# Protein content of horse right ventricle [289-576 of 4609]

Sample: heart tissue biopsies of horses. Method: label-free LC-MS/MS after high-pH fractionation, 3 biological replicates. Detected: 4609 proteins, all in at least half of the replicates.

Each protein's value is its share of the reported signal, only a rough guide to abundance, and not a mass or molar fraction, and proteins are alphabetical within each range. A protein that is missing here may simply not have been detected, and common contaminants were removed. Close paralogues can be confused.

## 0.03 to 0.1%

| Gene name | Protein |
| --- | --- |
| "SEPT2" | septin 2 |
| AAMDC | adipogenesis associated, Mth938 domain containing |
| ACAD10 | acyl-CoA dehydrogenase family, member 10 |
| ACO1 | aconitase 1, soluble |
| ACOT13 | acyl-CoA thioesterase 13 |
| ACSF2 | acyl-CoA synthetase family member 2 |
| ACSM5 | acyl-CoA synthetase medium-chain family member 5 |
| ACTG1 | Uncharacterized protein |
| ACTN2 | actinin, alpha 2 |
| ADIPOQ | adiponectin, C1Q and collagen domain containing |
| ADK | adenosine kinase |
| ADSSL1 | adenylosuccinate synthase like 1 |
| AK1 | adenylate kinase 1 |
| AK4 | adenylate kinase 4 |
| AKAP12 | A kinase (PRKA) anchor protein 12 |
| ALDH4A1 | aldehyde dehydrogenase 4 family, member A1 |
| ALDH5A1 | aldehyde dehydrogenase 5 family, member A1 |
| ALDH9A1 | aldehyde dehydrogenase 9 family, member A1 |
| ANXA4 | annexin A4 |
| ANXA7 | annexin A7 |
| AOX1 | Uncharacterized protein |
| APOA2 | apolipoprotein A-II |
| APOA4 | apolipoprotein A-IV |
| APOO | apolipoprotein O |
| APOOL | apolipoprotein O-like |
| ART3 | ADP-ribosyltransferase 3 |
| ATIC | 5-aminoimidazole-4-carboxamide ribonucleotide formyltransferase/IMP cyclohydrolase |
| ATP1A2 | ATPase, Na+/K+ transporting, alpha 2 polypeptide |
| ATP1B1 | ATPase, Na+/K+ transporting, beta 1 polypeptide |
| ATP5J2 | ATP synthase, H+ transporting, mitochondrial Fo complex, subunit F2 |
| ATP5S | ATP synthase, H+ transporting, mitochondrial Fo complex, subunit s (factor B) |
| BCL2L13 | BCL2-like 13 (apoptosis facilitator) |
| BPHL | biphenyl hydrolase-like (serine hydrolase) |
| C1QBP | complement component 1, q subcomponent binding protein |
| C4A | Uncharacterized protein |
| CA1 | carbonic anhydrase I |
| CA2 | carbonic anhydrase II |
| CALR | calreticulin |
| CCT2 | chaperonin containing TCP1, subunit 2 (beta) |
| CCT3 | chaperonin containing TCP1, subunit 3 (gamma) |
| CCT4 | chaperonin containing TCP1, subunit 4 (delta) |
| CCT5 | T-complex protein 1 subunit epsilon-like protein |
| CCT6A | chaperonin containing TCP1, subunit 6A (zeta 1) |
| CCT7 | chaperonin containing TCP1, subunit 7 (eta) |
| CCT8 | chaperonin containing TCP1, subunit 8 (theta) |
| CDH2 | Uncharacterized protein |
| CFB | Uncharacterized protein |
| CFL1 | cofilin 1 (non-muscle) |
| CFL2 | cofilin 2 (muscle) |
| CLIC4 | chloride intracellular channel 4 |
| CLIP1 | CAP-GLY domain containing linker protein 1 |
| CLTC | Uncharacterized protein |
| CLYBL | citrate lyase beta like |
| CMYA5 | cardiomyopathy associated 5 |
| CNDP2 | CNDP dipeptidase 2 (metallopeptidase M20 family) |
| COL6A6 | collagen, type VI, alpha 6 |
| COQ3 | coenzyme Q3 methyltransferase |
| COQ5 | coenzyme Q5 homolog, methyltransferase (S. cerevisiae) |
| COQ6 | coenzyme Q6 monooxygenase |
| COQ7 | coenzyme Q7 homolog, ubiquinone (yeast) |
| COX6A2 | cytochrome c oxidase subunit VIa polypeptide 2 |
| COX7A1 | cytochrome c oxidase subunit VIIa polypeptide 1 (muscle) |
| CPT1B | carnitine palmitoyltransferase 1B (muscle) |
| CYB5R3 | cytochrome b5 reductase 3 |
| DAG1 | dystroglycan 1 (dystrophin-associated glycoprotein 1) |
| DARS | Uncharacterized protein |
| DBI | diazepam binding inhibitor (GABA receptor modulator, acyl-CoA binding protein) |
| DBT | dihydrolipoamide branched chain transacylase E2 |
| DDAH1 | dimethylarginine dimethylaminohydrolase 1 |
| DHRS11 | dehydrogenase/reductase (SDR family) member 11 |
| DIABLO | diablo, IAP-binding mitochondrial protein |
| DNM1L | dynamin 1-like |
| DNPEP | aspartyl aminopeptidase |
| DPYSL3 | dihydropyrimidinase-like 3 |
| DSP | desmoplakin |
| DYSF | dysferlin |
| ECHDC2 | enoyl CoA hydratase domain containing 2 |
| ECI1 | enoyl-CoA delta isomerase 1 |
| EEF1A1 | Equus caballus eukaryotic translation elongation factor 1 alpha 1 (EEF1A1), mRNA. |
| EEF1D | eukaryotic translation elongation factor 1 delta (guanine nucleotide exchange protein) |
| EEF1G | Equus caballus eukaryotic translation elongation factor 1 gamma (EEF1G), mRNA. |
| EHD1 | EH-domain containing 1 |
| EHD3 | EH-domain containing 3 |
| EHD4 | EH-domain containing 4 |
| EIF5A | Uncharacterized protein |
| ENSECAG00000000594 | Uncharacterized protein |
| ENSECAG00000004973 | Uncharacterized protein |
| ENSECAG00000005220 | Uncharacterized protein |
| ENSECAG00000007886 | Histone H4 |
| ENSECAG00000008739 | Amine oxidase |
| ENSECAG00000009756 | Uncharacterized protein |
| ENSECAG00000012586 | Uncharacterized protein |
| ENSECAG00000013915 | Uncharacterized protein |
| ENSECAG00000014197 | Uncharacterized protein |
| ENSECAG00000014339 | S-methyl-5-thioadenosine phosphorylase |
| ENSECAG00000015109 | Uncharacterized protein |
| ENSECAG00000016673 | Uncharacterized protein |
| ENSECAG00000017514 | 60S ribosomal protein L6 |
| ENSECAG00000019269 | Uncharacterized protein |
| ENSECAG00000020551 | Adenosylhomocysteinase |
| ENSECAG00000022694 | Uncharacterized protein |
| ENSECAG00000024946 | Uncharacterized protein |
| ENSECAG00000025162 | Uncharacterized protein |
| EPB41L2 | erythrocyte membrane protein band 4.1-like 2 |
| EPRS | glutamyl-prolyl-tRNA synthetase |
| ESD | esterase D |
| EZR | ezrin |
| F2 | coagulation factor II (thrombin) |
| FABP4 | fatty acid binding protein 4, adipocyte |
| FABP5 | fatty acid binding protein 5 (psoriasis-associated) |
| FAM162A | family with sequence similarity 162, member A |
| FBN1 | fibrillin 1 |
| FERMT2 | fermitin family member 2 |
| FETUB | fetuin B |
| FHL1 | four and a half LIM domains 1 |
| FHL2 | four and a half LIM domains 2 |
| GART | phosphoribosylglycinamide formyltransferase, phosphoribosylglycinamide synthetase, phosphoribosylaminoimidazole synthetase |
| GBE1 | Equus caballus glucan (1,4-alpha-), branching enzyme 1 (GBE1), mRNA. |
| GC | group-specific component (vitamin D binding protein) |
| GDI2 | GDP dissociation inhibitor 2 |
| GLOD4 | Glyoxalase domain-containing protein 4-like protein |
| GPD2 | glycerol-3-phosphate dehydrogenase 2 (mitochondrial) |
| GSN | gelsolin |
| GSTA4 | glutathione S-transferase alpha 4 |
| GSTO1 | glutathione S-transferase omega 1 |
| GSTZ1 | glutathione S-transferase zeta 1 |
| GYG1 | glycogenin 1 |
| GYS1 | Equus caballus glycogen synthase 1 (muscle) (GYS1), mRNA. |
| HAGH | hydroxyacylglutathione hydrolase |
| HDHD2 | haloacid dehalogenase-like hydrolase domain containing 2 |
| HDHD5 | cat eye syndrome chromosome region, candidate 5 |
| HINT2 | histidine triad nucleotide binding protein 2 |
| HIST1H2BI | histone cluster 1, H2be |
| HMGB1 | Equus caballus high mobility group box 1 (HMGB1), mRNA. |
| HNRNPK | heterogeneous nuclear ribonucleoprotein K |
| HNRNPU | heterogeneous nuclear ribonucleoprotein U (scaffold attachment factor A) |
| HOGA1 | 4-hydroxy-2-oxoglutarate aldolase 1 |
| HPX | hemopexin |
| HRC | histidine rich calcium binding protein |
| HSP90AB1 | Equus caballus heat shock protein 90kDa alpha (cytosolic), class B member 1 (HSP90AB1), mRNA. |
| HSPA4 | heat shock 70kDa protein 4 |
| HSPB7 | heat shock 27kDa protein family, member 7 (cardiovascular) |
| IARS2 | isoleucyl-tRNA synthetase 2, mitochondrial |
| IGHM | immunoglobulin heavy constant mu |
| IGKC | Uncharacterized protein |
| ILK | integrin-linked kinase |
| IQGAP1 | IQ motif containing GTPase activating protein 1 |
| ISOC2 | isochorismatase domain containing 2 |
| ITGA7 | integrin, alpha 7 |
| ITGB1 | integrin, beta 1 (fibronectin receptor, beta polypeptide, antigen CD29 includes MDF2, MSK12) |
| ITIH1 | inter-alpha-trypsin inhibitor heavy chain 1 |
| ITIH2 | inter-alpha-trypsin inhibitor heavy chain 2 |
| KIF5B | kinesin family member 5B |
| KTN1 | kinectin 1 (kinesin receptor) |
| LAMB1 | laminin, beta 1 |
| LAMB2 | laminin, beta 2 (laminin S) |
| LCLAT1 | lysocardiolipin acyltransferase 1 |
| LETM1 | leucine zipper-EF-hand containing transmembrane protein 1 |
| LGALS1 | lectin, galactoside-binding, soluble, 1 |
| LONP1 | lon peptidase 1, mitochondrial |
| LRPPRC | leucine-rich pentatricopeptide repeat containing |
| LTA4H | leukotriene A4 hydrolase |
| MAOB | Equus caballus monoamine oxidase B (MAOB), mRNA. |
| ME3 | malic enzyme 3, NADP(+)-dependent, mitochondrial |
| MIF | macrophage migration inhibitory factor (glycosylation-inhibiting factor) |
| MLIP | muscular LMNA-interacting protein |
| MPST | mercaptopyruvate sulfurtransferase |
| MRPS36 | mitochondrial ribosomal protein S36 |
| MTHFD1 | methylenetetrahydrofolate dehydrogenase (NADP+ dependent) 1, methenyltetrahydrofolate cyclohydrolase, formyltetrahydrofolate synthetase |
| MUT | methylmalonyl CoA mutase |
| MYH3 | myosin, heavy chain 3, skeletal muscle, embryonic |
| MYLK3 | myosin light chain kinase 3 |
| NAXE | apolipoprotein A-I binding protein |
| NCEH1 | neutral cholesterol ester hydrolase 1 |
| NDRG2 | NDRG family member 2 |
| NDUFA3 | NADH dehydrogenase (ubiquinone) 1 alpha subcomplex, 3, 9kDa |
| NDUFA4 | NDUFA4, mitochondrial complex associated |
| NDUFB3 | NADH dehydrogenase (ubiquinone) 1 beta subcomplex, 3, 12kDa |
| NDUFB5 | NADH dehydrogenase (ubiquinone) 1 beta subcomplex, 5, 16kDa |
| NDUFS5 | NADH dehydrogenase (ubiquinone) Fe-S protein 5, 15kDa (NADH-coenzyme Q reductase) |
| NDUFS7 | NADH dehydrogenase (ubiquinone) Fe-S protein 7, 20kDa (NADH-coenzyme Q reductase) |
| NES | nestin |
| NID1 | nidogen 1 |
| NIPSNAP3B | nipsnap homolog 3B (C. elegans) |
| NSFL1C | NSFL1 (p97) cofactor (p47) |
| OBSCN | obscurin, cytoskeletal calmodulin and titin-interacting RhoGEF |
| OCIAD1 | OCIA domain containing 1 |
| OCIAD2 | OCIA domain containing 2 |
| OGDHL | oxoglutarate dehydrogenase-like |
| OLA1 | Obg-like ATPase 1 |
| P4HB | prolyl 4-hydroxylase, beta polypeptide |
| PACSIN3 | protein kinase C and casein kinase substrate in neurons 3 |
| PCCA | propionyl CoA carboxylase, alpha polypeptide |
| PCCB | propionyl CoA carboxylase, beta polypeptide |
| PDCD6IP | programmed cell death 6 interacting protein |
| PFKFB2 | 6-phosphofructo-2-kinase/fructose-2,6-biphosphatase 2 |
| PFKP | phosphofructokinase, platelet |
| PGD | phosphogluconate dehydrogenase |
| PLEC | plectin |
| PLS3 | plastin 3 |
| PPA2 | pyrophosphatase (inorganic) 2 |
| PPIF | peptidylprolyl isomerase F |
| PPP1CB | protein phosphatase 1, catalytic subunit, beta isozyme |
| PPP1R12B | protein phosphatase 1, regulatory subunit 12B |
| PPP1R3A | protein phosphatase 1, regulatory subunit 3A |
| PPP2R1A | protein phosphatase 2, regulatory subunit A, alpha |
| PRELP | proline/arginine-rich end leucine-rich repeat protein |
| PRKACB | protein kinase, cAMP-dependent, catalytic, beta |
| PRKAR1A | Uncharacterized protein |
| PSMC2 | proteasome (prosome, macropain) 26S subunit, ATPase, 2 |
| PSMC3 | proteasome (prosome, macropain) 26S subunit, ATPase, 3 |
| PSMC4 | proteasome (prosome, macropain) 26S subunit, ATPase, 4 |
| PSMD11 | proteasome (prosome, macropain) 26S subunit, non-ATPase, 11 |
| PSMD2 | proteasome (prosome, macropain) 26S subunit, non-ATPase, 2 |
| PTGES2 | prostaglandin E synthase 2 |
| PTGR2 | Uncharacterized protein |
| RAB1A | RAB1A, member RAS oncogene family |
| RAP1A | Uncharacterized protein |
| RPL18 | Equus caballus ribosomal protein L18 (RPL18), mRNA. |
| RPL4 | ribosomal protein L4 |
| RPL7 | Uncharacterized protein |
| RPS3A | ribosomal protein S3A |
| RPS9 | ribosomal protein S9 |
| RPSA | 40S ribosomal protein SA-like protein |
| RSU1 | Uncharacterized protein |
| SAMM50 | SAMM50 sorting and assembly machinery component |
| SEPT7L | septin 7 |
| SGCD | sarcoglycan, delta (35kDa dystrophin-associated glycoprotein) |
| SH3RF2 | SH3 domain containing ring finger 2 |
| SLC4A1 | Equus caballus solute carrier family 4, anion exchanger, member 1 (erythrocyte membrane protein band 3, Diego blood group) (SLC4A1), mRNA. |
| SMPX | small muscle protein, X-linked |
| SMYD1 | SET and MYND domain containing 1 |
| SOD1 | Equus caballus superoxide dismutase 1, soluble (SOD1), mRNA. |
| SORBS1 | sorbin and SH3 domain containing 1 |
| ST13 | Hsc70-interacting protein-like protein |
| STIP1 | stress-induced phosphoprotein 1 |
| TAGLN2 | transgelin 2 |
| TALDO1 | transaldolase 1 |
| TCP1 | T-complex protein 1 subunit alpha |
| TGFBI | transforming growth factor, beta-induced, 68kDa |
| TGM2 | transglutaminase 2 |
| TJP1 | tight junction protein 1 |
| TLN2 | talin 2 |
| TMSB4X | Equus caballus thymosin beta 4, X-linked (TMSB4X), mRNA. |
| TNS1 | tensin 1 |
| TNXB | tenascin XB |
| TPM1 | tropomyosin 1 (alpha) |
| TPT1 | tumor protein, translationally-controlled 1 |
| TTC38 | tetratricopeptide repeat domain 38 |
| TUBA1A | tubulin, alpha 1a |
| TUBB4A | tubulin, beta 4A class IVa |
| TXN | Equus caballus thioredoxin (TXN), mRNA. |
| TXNDC17 | thioredoxin domain containing 17 |
| TXNRD1 | Equus caballus thioredoxin reductase 1 (TXNRD1), mRNA. |
| UBE2N | ubiquitin-conjugating enzyme E2N |
| UCHL3 | ubiquitin carboxyl-terminal esterase L3 (ubiquitin thiolesterase) |
| UNC45B | unc-45 homolog B (C. elegans) |
| UQCRH | Cytochrome b-c1 complex subunit 6 |
| UTRN | utrophin |
| XIRP1 | Equus caballus xin actin-binding repeat containing 1 (XIRP1), mRNA. |
| YWHAB | tyrosine 3-monooxygenase/tryptophan 5-monooxygenase activation protein, beta |
| YWHAG | tyrosine 3-monooxygenase/tryptophan 5-monooxygenase activation protein, gamma |
| YWHAH | tyrosine 3-monooxygenase/tryptophan 5-monooxygenase activation protein, eta |

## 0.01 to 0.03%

| Gene | Protein |
| --- | --- |
| ATP5D | ATP synthase, H+ transporting, mitochondrial F1 complex, delta subunit |
| BAG3 | BCL2-associated athanogene 3 |
| DHCR7 | 7-dehydrocholesterol reductase |
| FAM129A | family with sequence similarity 129, member A |
| GCDH | glutaryl-CoA dehydrogenase |
| IDH1 | isocitrate dehydrogenase 1 (NADP+), soluble |
| LPP | LIM domain containing preferred translocation partner in lipoma |
| MYOM3 | Uncharacterized protein |
| NAA50 | N(alpha)-acetyltransferase 50, NatE catalytic subunit |
| NHLRC2 | NHL repeat containing 2 |
| PAICS | phosphoribosylaminoimidazole carboxylase, phosphoribosylaminoimidazole succinocarboxamide synthetase |
| PREP | prolyl endopeptidase |
| PRKAB2 | Equus caballus protein kinase, AMP-activated, beta 2 non-catalytic subunit (PRKAB2), mRNA. |
| PSMA1 | Proteasome subunit alpha type |
| PSMA5 | proteasome (prosome, macropain) subunit, alpha type, 5 |
| RPL15 | ribosomal protein L15 |
| RPL3L | ribosomal protein L3-like |
| RPL7A | Uncharacterized protein |
| RPS27A | ribosomal protein S27a |
| RPS4X | Equus caballus ribosomal protein S4 (RPS4), mRNA. |
| S100A11 | S100 calcium binding protein A11 |
| SCCPDH | saccharopine dehydrogenase (putative) |
| SLC25A13 | solute carrier family 25 (aspartate/glutamate carrier), member 13 |
| SNTA1 | syntrophin, alpha 1 |
| USP5 | ubiquitin specific peptidase 5 (isopeptidase T) |